Title: Theobromine

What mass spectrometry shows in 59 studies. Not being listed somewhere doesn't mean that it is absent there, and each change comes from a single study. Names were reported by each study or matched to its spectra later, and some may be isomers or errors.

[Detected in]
blood plasma (Homo sapiens)  21 studies
urine (Homo sapiens)  8 studies
blood serum (Homo sapiens)  8 studies
blood (Homo sapiens)  3 studies
tea leaf (Camellia sinensis)  2 studies
feces (Homo sapiens)  2 studies
feces (microbial community with Homo sapiens)  2 studies
chocolate milk (Bos taurus with Theobroma cacao)  1 study
tea leaf (Camellia sinensis with Jasminum sambac)  1 study
green tea (Camellia sinensis)  1 study
oolong tea (Camellia sinensis)  1 study
white tea (Camellia sinensis)  1 study
processed tea leaf (Camellia sinensis)  1 study
blood plasma (Capra hircus)  1 study
milk (Capra hircus)  1 study
breast milk (Homo sapiens)  1 study
saliva (Homo sapiens)  1 study
scalp (Homo sapiens)  1 study
sputum (Homo sapiens)  1 study
pancreatic cyst fluid (Homo sapiens)  1 study
liver (Homo sapiens)  1 study
amniotic fluid (Homo sapiens)  1 study
esophagus (Homo sapiens)  1 study
red blood cells (Homo sapiens)  1 study
cerebrospinal fluid (Homo sapiens)  1 study
clear cell renal cell carcinoma (Homo sapiens)  1 study
kidney (Homo sapiens)  1 study
leaf (Ilex paraguariensis)  1 study
blood plasma (Rattus norvegicus)  1 study
chocolate (Theobroma cacao)  1 study
milk chocolate (Theobroma cacao with Bos taurus)  1 study
small intestine lumen (microbial community with Homo sapiens)  1 study
stool (microbial community with Homo sapiens)  1 study
candy bar (food metagenome)  1 study
beverage (various beverage source organisms)  1 study
food (various food source organisms)  1 study

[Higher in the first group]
Crohn disease vs non-IBD controls, in serum of adult people: 3.2-fold (n=20)
Crohn disease vs ulcerative colitis, in serum of adult people: 4.2-fold (n=20)

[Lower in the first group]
obesity without neuropathy vs lean controls, in blood plasma of obese adults vs blood plasma of lean adults without neuropathy: 2.2-fold (n=43)
obese with neuropathy vs lean controls, in blood plasma of obese adults vs blood plasma of lean adults without neuropathy: 1.9-fold (n=43)
4-day vegetarian diet vs habitual omnivorous diet, in blood plasma of healthy omnivorous adult women: 29-fold (n=35)
gallstone disease with Liver-Gallbladder Damp-Heat syndrome vs healthy, in serum of adult humans with gallstone disease vs serum of adult humans: 16-fold (n=28)
colorectal cancer vs healthy controls, in human feces: 24-fold (n=30)
4-day vegetarian diet vs habitual omnivorous diet, in urine of healthy omnivorous adult women: 41-fold (n=35)
last week before death vs more than 12 weeks before death, in urine of patients with lung cancer: 3.2-fold (n=25)